# myxovirus (influenza virus) resistance F (mxf) in Danio rerio

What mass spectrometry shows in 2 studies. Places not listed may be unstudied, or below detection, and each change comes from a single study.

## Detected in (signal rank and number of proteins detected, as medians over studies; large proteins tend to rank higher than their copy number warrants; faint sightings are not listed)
atrium [rank 2800 of 5300 (1 study)]
ventricle [rank 2900 of 5000 (1 study)]
larval trunk [rank 3500 of 6800 (1 study)]